# Homo sapiens MYOM1 Myomesin-1 [P52179]

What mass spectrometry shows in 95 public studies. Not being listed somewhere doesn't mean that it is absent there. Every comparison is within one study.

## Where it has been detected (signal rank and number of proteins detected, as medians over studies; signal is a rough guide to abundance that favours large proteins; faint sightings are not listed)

- left atrial appendage  #14 of 2200 (1 study)
- left ventricle  #40 of 5000 (5 studies, 33 to 230)
- heart left ventricle  #40 of 3100 (5 studies, 27 to 100)
- skeletal muscle fibers  #34 of 2200 (7 studies, 32 to 83)
- right atrium  #60 of 5200 (2 studies, 36 to 83)
- left atrium  #66 of 5300 (1 study)
- soleus muscle  #64 of 4700 (2 studies, 61 to 68)
- type 1 skeletal muscle fibers  #67 of 1900 (1 study)
- type 2 skeletal muscle fibers  #71 of 1900 (1 study)
- skeletal muscle  #80 of 2100 (17 studies, middle half 46 to 91)
- heart  #110 of 2800 (5 studies, 74 to 230)
- interventricular septum  #160 of 5400 (1 study)
- myocardium  #110 of 2800 (1 study)
- muscle-tendon tissue  #120 of 3000 (1 study)
- meninges  #140 of 3100 (1 study)
- stem cell-derived cardiomyocyte aggregates  #200 of 4000 (1 study)
- iPSC-derived cardiomyocytes  #290 of 4600 (6 studies, 93 to 2300)
- skeletal muscle interstitial fluid  #86 of 380 (1 study)
- right atrial appendage  #280 of 3900 (1 study)
- cardiac organoids  #550 of 5200 (2 studies, 280 to 820)
- left ventricle myocardium  #500 of 2700 (3 studies, 110 to 530)
- anus  #520 of 2600 (1 study)
- right ventricle myocardium  #530 of 2600 (1 study)
- cardiac microtissue  #650 of 3300 (1 study)
- feces  #290 of 610 (1 study)
- mitral valve  #620 of 1900 (2 studies, 470 to 760)
- midbrain organoids  #1200 of 6300 (1 study)
- tonsil  #800 of 2200 (1 study)
- iPSC-derived cardioids  #1300 of 4600 (1 study)
- decidua  #910 of 1900 (1 study)
- iPSC-derived cardiac cells  #1700 of 6800 (1 study)
- skull bone marrow  #1500 of 4300 (1 study)
- granulosa cells  #2000 of 5700 (1 study)
- oral squamous cell carcinoma  #2100 of 4600 (1 study)
- skull  #2600 of 5100 (1 study)
- MOLT-4 cells  #3100 of 6100 (1 study)
- head and neck squamous cell carcinoma tumor  #4400 of 9200 (1 study)
- Jurkat cells  #3900 of 7000 (2 studies, 2700 to 5200)
- A375 cells  #3900 of 6700 (2 studies, 3400 to 4500)
- Flp-In T-REx 293 cells  #4400 of 8300 (1 study)
- pancreas  #3800 of 6200 (1 study)
- cerebral organoids  #4100 of 6100 (1 study)
- HEK293 cells  #4800 of 7900 (2 studies, 4300 to 5400)
- Merkel cell carcinoma xenograft tumor (Homo sapiens with Mus musculus)  #7200 of 11000 (1 study)

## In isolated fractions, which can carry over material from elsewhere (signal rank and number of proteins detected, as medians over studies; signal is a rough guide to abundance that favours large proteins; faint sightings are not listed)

- left ventricle, extracellular matrix  #26 of 190 (1 study)
- skeletal muscle, mitochondria-enriched fraction  #65 of 1100 (1 study)

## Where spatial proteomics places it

- cytosol  NCI-H1975 cells

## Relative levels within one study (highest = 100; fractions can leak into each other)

- fractions of MDA-MB-231 cells: large extracellular vesicles 100, small extracellular vesicles 70, blebbisomes 49, motile vesicles 42

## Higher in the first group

- testosterone, follistatin and myokine cocktail combined vs untreated [human embryonic stem cell-derived skeletal muscle myotubes (GENEA016 line) differentiated in culture]: 3.5× (n=3)
- follistatin vs untreated [human embryonic stem cell-derived skeletal muscle myotubes (GENEA016 line) differentiated in culture]: 3.7× (n=3)
- day 60 vs day 5 of maturation, wild type [human iPSC-derived cardiomyocytes]: 31× (n=3)
- day 60 vs day 5 of maturation, cTnC D65A mutant [human iPSC-derived cardiomyocytes]: 5.2× (n=3)
- differentiation day 3 (72 h) vs proliferating myoblasts (day -1) [immortalized human KM155C25 skeletal muscle satellite cells]: 2.4× (n=3)
- differentiation day 4 (96 h) vs proliferating myoblasts (day -1) [immortalized human KM155C25 skeletal muscle satellite cells]: 4.4× (n=3)
- IGF1 supplementation vs none, day 5 of differentiation [primary human myotubes differentiated in culture from skeletal muscle myoblasts in serum-free medium]: 5.2× (n=4)
- IGF1 supplementation vs none, day 7 of differentiation [primary human myotubes differentiated in culture from skeletal muscle myoblasts in serum-free medium]: 3.4× (n=4)
- IGF1 supplementation vs none, day 8 of differentiation [primary human myotubes differentiated in culture from skeletal muscle myoblasts in serum-free medium]: 5.3× (n=4)
- IGF1 supplementation vs none, day 9 of differentiation [primary human myotubes differentiated in culture from skeletal muscle myoblasts in serum-free medium]: 7.9× (n=4); this study has 2 more such comparisons

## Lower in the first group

- osteogenic induction for 14 days vs growth medium (day 0), mock control cells [human ASC/TERT1 adipose-derived mesenchymal stem cells carrying an empty vector]: 1.9× (n=3)
- osteogenic induction for 14 days vs growth medium (day 0), control shRNA cells [human ASC/TERT1 adipose-derived mesenchymal stem cells carrying a control shRNA vector]: 1.8× (n=3)
- JPH203 vs untreated [human MIA PaCa-2 pancreatic cancer cells]: 1.3× (n=3)
- JNJ-64619178 plus indisulam (96 h) vs DMSO [human PSN1 pancreatic cancer cells]: 1.6× (n=8)
- day 3 vs day 0 of neuronal induction, 2D culture [human ReNcell neural stem cells differentiated into neurons]: 1.7× (n=2)
- day 8 vs day 0 of neuronal induction, 2D culture [human ReNcell neural stem cells differentiated into neurons]: 2.3× (n=2)
- day 18 vs day 0 of neuronal induction, 2D culture [human ReNcell neural stem cells differentiated into neurons]: 1.7× (n=2)
- day 18 vs day 0 of neuronal induction, 3D culture [human ReNcell neural stem cells differentiated into neurons]: 2.6× (n=2)
- HFrEF without right ventricular dysfunction vs non-failing donor hearts [right ventricular myocardium of human hearts]: 1.6× (n=10)
- HFrEF with right ventricular dysfunction vs non-failing donor hearts [right ventricular myocardium of human hearts]: 1.8× (n=10)

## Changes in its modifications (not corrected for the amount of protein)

- K1078 ubiquitylation (GlyGly on lysine) (P52179): atrial fibrillation vs sinus rhythm [left atrial appendage tissue of patients undergoing cardiac valve surgery]: 1.8× lower (n=3)
- K1166 ubiquitylation (GlyGly on lysine) (P52179): atrial fibrillation vs sinus rhythm [left atrial appendage tissue of patients undergoing cardiac valve surgery]: 1.5× lower (n=3)
- K1274 ubiquitylation (GlyGly on lysine) (P52179): atrial fibrillation vs sinus rhythm [left atrial appendage tissue of patients undergoing cardiac valve surgery]: 1.7× lower (n=3)
- K1393 ubiquitylation (GlyGly on lysine) (P52179): atrial fibrillation vs sinus rhythm [left atrial appendage tissue of patients undergoing cardiac valve surgery]: 2.4× lower (n=3)
- K1403 ubiquitylation (GlyGly on lysine) (P52179): atrial fibrillation vs sinus rhythm [left atrial appendage tissue of patients undergoing cardiac valve surgery]: 1.6× lower (n=3)
- K1421 ubiquitylation (GlyGly on lysine) (P52179): atrial fibrillation vs sinus rhythm [left atrial appendage tissue of patients undergoing cardiac valve surgery]: 1.8× lower (n=3)
- K1431 ubiquitylation (GlyGly on lysine) (P52179): atrial fibrillation vs sinus rhythm [left atrial appendage tissue of patients undergoing cardiac valve surgery]: 1.7× lower (n=3)
- K1442 ubiquitylation (GlyGly on lysine) (P52179): atrial fibrillation vs sinus rhythm [left atrial appendage tissue of patients undergoing cardiac valve surgery]: 1.6× lower (n=3)
- K1679 ubiquitylation (GlyGly on lysine) (P52179): atrial fibrillation vs sinus rhythm [left atrial appendage tissue of patients undergoing cardiac valve surgery]: 2.3× lower (n=3)
- K256 ubiquitylation (GlyGly on lysine) (P52179): atrial fibrillation vs sinus rhythm [left atrial appendage tissue of patients undergoing cardiac valve surgery]: 2.8× lower (n=3)
- K291 ubiquitylation (GlyGly on lysine) (P52179): atrial fibrillation vs sinus rhythm [left atrial appendage tissue of patients undergoing cardiac valve surgery]: 2.4× lower (n=3)
- K373 ubiquitylation (GlyGly on lysine) (P52179): atrial fibrillation vs sinus rhythm [left atrial appendage tissue of patients undergoing cardiac valve surgery]: 1.7× lower (n=3)
- K589 ubiquitylation (GlyGly on lysine) (P52179): atrial fibrillation vs sinus rhythm [left atrial appendage tissue of patients undergoing cardiac valve surgery]: 2× lower (n=3)
- K706 ubiquitylation (GlyGly on lysine) (P52179): atrial fibrillation vs sinus rhythm [left atrial appendage tissue of patients undergoing cardiac valve surgery]: 2.4× lower (n=3)
- K989 ubiquitylation (GlyGly on lysine) (P52179): atrial fibrillation vs sinus rhythm [left atrial appendage tissue of patients undergoing cardiac valve surgery]: 2.1× lower (n=3)
- K997 ubiquitylation (GlyGly on lysine) (P52179): atrial fibrillation vs sinus rhythm [left atrial appendage tissue of patients undergoing cardiac valve surgery]: 1.9× lower (n=3)
- S113 phosphorylation (P52179): advanced heart failure vs non-failing control [left ventricle myocardium of adult humans]: 1.9× lower (n=8)
- S122 phosphorylation (P52179): advanced heart failure vs non-failing control [left ventricle myocardium of adult humans]: 5.2× lower (n=8)
- S149 phosphorylation (P52179): advanced heart failure vs non-failing control [left ventricle myocardium of adult humans]: 3.2× lower (n=8)
- S65 phosphorylation (P52179): advanced heart failure vs non-failing control [left ventricle myocardium of adult humans]: 4.3× lower (n=8)
- Y397 phosphotyrosine (P52179): pirtobrutinib vs DMSO in BTK L528W cells [human TMD8 lymphoma cells expressing BTK]: 1.7× lower (n=3)